**Dephosphocoenzyme A carrier, isoform A (DPCoAC), Drosophila melanogaster**

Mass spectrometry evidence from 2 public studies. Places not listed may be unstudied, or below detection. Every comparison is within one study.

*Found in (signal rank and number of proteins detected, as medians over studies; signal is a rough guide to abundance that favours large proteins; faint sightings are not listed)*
• prepupa: #3400 of 6900 (1 study)

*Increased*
• POLγ exonuclease-deficient mtDNA mutator vs tamas wild-type control [fat body of third instar Drosophila melanogaster larvae]: 4.2x (n=4)
• POLγ exonuclease-deficient mtDNA mutator vs tamas wild-type control [whole third instar Drosophila melanogaster larvae]: 1.8x (n=4)